Peak1 – Inactive tyrosine-protein kinase PEAK1 in Mus musculus (entries 1 to 131 of 262)

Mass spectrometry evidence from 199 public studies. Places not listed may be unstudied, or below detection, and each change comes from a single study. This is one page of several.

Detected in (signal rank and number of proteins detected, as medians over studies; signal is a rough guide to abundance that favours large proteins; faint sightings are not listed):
• cortical GFP-negative cells	no. 290 of 4700 (1 study)
• liver sinusoidal endothelial cells	no. 590 of 6500 (1 study)
• LLC cells	no. 720 of 5500 (1 study)
• ML-1 cells	no. 830 of 7000 (1 study)
• liver endothelial cells	no. 640 of 4100 (1 study)
• lung fibroblasts	no. 1200 of 7100 (1 study)
• pericytes	no. 1000 of 5000 (1 study)
• glomeruli	no. 1500 of 9700 (1 study)
• podocytes	no. 1400 of 7400 (1 study)
• immortalized bone marrow-derived macrophages	no. 1400 of 4400 (5 studies, 1000 to 3500)
• cardiac endothelial cells	no. 1000 of 2100 (1 study)
• full-grown oocytes	no. 1400 of 4200 (1 study)
• NIH-3T3 cells	no. 1800 of 5700 (5 studies, 880 to 2200)
• bEnd.3 cells	no. 1900 of 5600 (1 study)
• immortalized macrophages	no. 1200 of 1900 (1 study)
• bone marrow-derived macrophages	no. 2100 of 6100 (9 studies, middle half 1600 to 2600)
• hepatoma cells	no. 2500 of 8600 (1 study)
• tenocytes	no. 2200 of 6200 (1 study)
• glomerular endothelial cells	no. 1800 of 4000 (1 study)
• cortical astrocytes	no. 2300 of 6500 (1 study)
• mesangial cells	no. 1700 of 3500 (1 study)
• E0771 cells	no. 2300 of 6000 (1 study)
• macrophages	no. 2200 of 5500 (2 studies, 1800 to 2600)
• MH22a cells	no. 2400 of 6300 (1 study)
• skin fibroblasts	no. 2200 of 5400 (1 study)
• KP-1 cells	no. 1800 of 3600 (1 study)
• fibroblasts	no. 2800 of 7900 (1 study)
• cerebral cortex	no. 2700 of 7500 (2 studies, 2700 to 2800)
• Th17 cells	no. 2500 of 6000 (1 study)
• C2C12 myotubes	no. 2400 of 5300 (2 studies, 1300 to 3500)
• RAW264.7 cells	no. 2500 of 5500 (2 studies, 1800 to 3200)
• microglia	no. 3000 of 8000 (2 studies, 1800 to 4300)
• peritoneal exudate cells	no. 2400 of 4700 (1 study)
• embryonic fibroblasts	no. 2800 of 6600 (16 studies, middle half 2000 to 3300)
• lung	no. 2700 of 6300 (15 studies, middle half 2200 to 3500)
• KPK cells	no. 2100 of 3700 (1 study)
• Hoxb8-derived macrophages	no. 2600 of 5100 (2 studies, 2300 to 2800)
• BMA3.1A7 cells	no. 2700 of 5500 (1 study)
• N9 microglia	no. 2900 of 6300 (1 study)
• C2C12 cells	no. 2800 of 6100 (2 studies, 1800 to 3900)
• thalamus	no. 3400 of 8800 (1 study)
• brain	no. 3300 of 7400 (7 studies, 2700 to 5000)
• lymph node T cells	no. 3200 of 7000 (1 study)
• primary myoblasts	no. 3000 of 6000 (1 study)
• striatum	no. 3500 of 7800 (3 studies, 1800 to 5300)
• peritoneal macrophages	no. 3300 of 6800 (1 study)
• BV-2 cells	no. 3400 of 7100 (2 studies, 1400 to 5400)
• hippocampus	no. 3000 of 5600 (14 studies, middle half 2800 to 3800)
• J774A.1 cells	no. 3100 of 5900 (1 study)
• hepatocytes	no. 3400 of 7100 (2 studies, 3200 to 3600)
• cultured microglia	no. 3400 of 7000 (1 study)
• cortical neurons	no. 3800 of 8600 (1 study)
• nucleus pulposus	no. 2700 of 4300 (1 study)
• CD8+ T cells	no. 3500 of 6800 (7 studies, 1900 to 4600)
• hypothalamus	no. 3500 of 6600 (2 studies, 3200 to 3800)
• activated splenocytes	no. 3100 of 5000 (1 study)
• heart	no. 3100 of 4800 (4 studies, 2600 to 3700)
• IMG microglial cells	no. 3900 of 7700 (2 studies, 3400 to 4400)
• brain endothelial cells	no. 3800 of 7200 (1 study)
• gonadal white adipocytes	no. 4000 of 7600 (1 study)
• Hepa 1-6 cells	no. 4100 of 7800 (1 study)
• liver	no. 3900 of 6800 (14 studies, middle half 3200 to 4600)
• prefrontal cortex	no. 3800 of 6200 (1 study)
• subcutaneous adipose tissue	no. 4500 of 8700 (1 study)
• visceral adipose tissue	no. 4700 of 8700 (1 study)
• kidney glomerulus	no. 4700 of 8800 (1 study)
• spleen	no. 4600 of 8200 (6 studies, 1400 to 5500)
• mIMCD3 cells	no. 3800 of 5400 (1 study)
• diaphragm	no. 4000 of 6100 (1 study)
• brown adipose tissue	no. 4200 of 6600 (2 studies, 3300 to 5000)
• thoracic aorta	no. 4600 of 7900 (1 study)
• glomerulus	no. 4200 of 6300 (3 studies, 3900 to 4300)
• hippocampal neurons	no. 4800 of 8000 (1 study)
• dorsal root ganglion	no. 5100 of 8800 (2 studies, 4800 to 5300)
• MutuDC cells	no. 4400 of 6400 (1 study)
• Th2 cells	no. 4700 of 7200 (1 study)
• colon	no. 4800 of 7500 (1 study)
• cytotoxic T cells	no. 4500 of 6600 (1 study)
• embryonic stem cells	no. 4600 of 6800 (5 studies, 2800 to 4600)
• sciatic nerve	no. 4700 of 7100 (2 studies, 4400 to 5000)
• blood progenitor cells	no. 5100 of 8300 (1 study)
• CD4+ T cells	no. 4800 of 7100 (1 study)
• large intestine	no. 5000 of 7300 (1 study)
• T cells	no. 5100 of 7400 (1 study)

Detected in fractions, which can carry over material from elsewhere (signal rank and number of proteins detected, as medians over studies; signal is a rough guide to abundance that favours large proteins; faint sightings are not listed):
• C2C12 cells, nucleus	no. 1500 of 5800 (1 study)
• small intestinal epithelial cells, membranes	no. 1700 of 6400 (1 study)
• gonadal white adipocytes, culture medium	no. 1900 of 6900 (1 study)
• cerebral cortex, synaptoneurosomes	no. 2200 of 8600 (1 study)

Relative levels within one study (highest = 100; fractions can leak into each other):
• mesangial cells 100, glomerular endothelial cells 93, podocytes 11
• cultured microglia 100, BV-2 cells 23, microglia 8
• hippocampus 100, septum 66, striatum 58, frontal cortex 56, down to olfactory bulb 34

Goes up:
• Myc knockout vs control — splenic follicular B cells from mice, sorted and activated in culture with anti-IgM and IL-4 for 24 h — 1.5× (n=3)
• anti-CD40 (40 h) vs naive — B cells purified from lymph nodes of adult C57BL/6 mice — 2.6× (n=3)
• anti-CD40 + IL-4 (40 h) vs naive — B cells purified from lymph nodes of adult C57BL/6 mice — 2.3× (n=3)
• anti-IgM + anti-CD40 (40 h) vs naive — B cells purified from lymph nodes of adult C57BL/6 mice — 2.7× (n=3)
• anti-IgM + anti-CD40 + IL-4 (40 h) vs naive — B cells purified from lymph nodes of adult C57BL/6 mice — 2.6× (n=3)
• anti-IgM + IL-4 (40 h) vs naive — B cells purified from lymph nodes of adult C57BL/6 mice — 2.6× (n=3)
• Compound 27 Elovl1 inhibitor (5 days) vs vehicle — cytoplasmic fraction of bone marrow cells from INR leukemic mice co-cultured with bone marrow endothelial cells — 1.6× (n=3)
• 4 weeks vs 1 week of age — brain of C57BL/6J mice — 2.2× (n=9)
• high-fat diet vs normal chow diet — interscapular brown adipose tissue of mice — 1.4× (n=4)
• CD3/CD28 stimulation for 48 h vs not stimulated, Foxk1 knockout — CD8+ T cells from wild-type mice — 1.9× (n=4)
• hepatocyte-specific Atg7 knockout vs control — cytoplasmic fraction of livers from 3-month-old C57BL/6 mice — 1.9×
• cerulein-induced acute pancreatitis vs sham — pancreas of mice — 2× (n=6)
• LPS vs untreated, in ROSA control knockout cells — RAW264.7-Dox-Cas9 mouse macrophage cells with Cas9 induced by doxycycline — 1.9× (n=3)

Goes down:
• trametinib plus nintedanib (3 days) vs untreated — secreted proteins in concentrated culture supernatant of mouse 9091 pancreatic cancer cells — 1.7× (n=3)
• TLR9 ligand added vs none, in wild-type B cells stimulated with anti-IgM and anti-CD40 — splenic CD23+ B cells from mice, purified and stimulated in vitro — 1.4× (n=4)
• TLR9 ligand added vs none, in Rock1 knockout B cells stimulated with anti-IgM and anti-CD40 — splenic CD23+ B cells from mice, purified and stimulated in vitro — 1.4× (n=4)
• quizartinib (24 h) vs untreated — mouse Ba/F3 cells expressing FLT3-ITD with the insertion in the juxtamembrane domain — 1.6× (n=4)
• wild-type C. rodentium-attached cells (6 dpi) vs uninfected — EpCAM+ colonic epithelial cells sorted from distal colon of C57BL/6 mice — 1.8× (n=3)
• CRM12 C. rodentium-attached cells (6 dpi) vs uninfected — EpCAM+ colonic epithelial cells sorted from distal colon of C57BL/6 mice — 1.5× (n=3)
• oxaliplatin (50 uM, 48 h) vs vehicle — cultured dorsal root ganglion explants of adult wild-type mice — 2× (n=4)
• oxaliplatin (25 uM, 48 h) vs vehicle — cultured dorsal root ganglion explants of adult wild-type mice — 1.7× (n=4)
• day 3 vs day 0 of reprogramming, wild-type — mouse embryonic fibroblasts and early iPSC colonies during reprogramming with Yamanaka factors — 4.4× (n=3)
• day 3 vs day 0 of reprogramming, CYLD-deficient — mouse embryonic fibroblasts and early iPSC colonies during reprogramming with Yamanaka factors — 3.7× (n=3)
• 48 h of epiblast-like cell induction vs untreated — mouse embryonic stem cells (E14TG2a) differentiated towards epiblast-like cells — 2.4× (n=4)
• Slc33a1 knockout with empty vector vs Slc33a1 cDNA add-back — Slc33a1 knockout KPK mouse lung cancer cells — 1.6× (n=3)
• Slc6a6 (TauT) knockout vs wild type — Lin-negative leukemia stem cells sorted from spleens of leukemic mice — 2.3× (n=5)
• advanced NASH (fibrotic) vs normal — liver of mice — 3× (n=8)
• IL-4 and IL-33 vs untreated — cultured primary mouse mast cells — 1.5× (n=4)
• IgE, IL-4 and IL-33 vs untreated — cultured primary mouse mast cells — 1.7× (n=4)
• 4F mini-oocytes (day 21) vs in vivo fully grown oocytes — oocyte-like cells (mini-oocytes) induced in culture from mouse embryonic stem cells vs fully grown oocytes collected from ovaries of mice — 170× (n=3)

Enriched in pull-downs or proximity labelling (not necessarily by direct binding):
• FLNc d18-21 pull-down vs FLNc d1-3 pull-down — pull-downs with recombinant human FLNc domains from lysates of differentiated mouse C2 myotubes — quantified only in FLNc d18-21 bait (n=5)
• Homer1 turboID vs cytosolic turboID — streptavidin pull-downs of biotinylated proteins from mouse cortical neurons — 2.3× (n=2)
• PSD95 intrabody-TurboID vs control TurboID, wild-type mice, 1 month — biotinylated proteins captured from hippocampal CA1 pyramidal neurons of mice — 2.7× (n=4)
• PSD95 intrabody-TurboID vs control TurboID, AppNL-G-F mice, 1 month — biotinylated proteins captured from hippocampal CA1 pyramidal neurons of mice — 2.8× (n=4)
• PSD95 intrabody-TurboID vs control TurboID, wild-type mice, 6 months — biotinylated proteins captured from hippocampal CA1 pyramidal neurons of mice — 3.1× (n=4)
• PSD95 intrabody-TurboID vs control TurboID, AppNL-G-F mice, 6 months — biotinylated proteins captured from hippocampal CA1 pyramidal neurons of mice — 2.9× (n=4); this study has 2 more such comparisons
• BirA*-FAK proximity labelling vs BirA* control — streptavidin pull-downs of biotinylated proteins from mouse im-PSC-C2 pancreatic fibroblasts — 51× (n=3)
• BirA*-GIT1 proximity labelling vs BirA* alone — streptavidin pull-downs of biotinylated proteins from mouse im-PSC-C2 pancreatic fibroblasts — 56× (n=3)
• BirA*-ILK proximity labelling vs BirA* control — streptavidin pull-downs of biotinylated proteins from mouse im-PSC-C2 pancreatic fibroblasts — 13× (n=3)
• BirA*-PINCH proximity labelling vs BirA* control — streptavidin pull-downs of biotinylated proteins from mouse im-PSC-C2 pancreatic fibroblasts — 39× (n=3); this study has 5 more such comparisons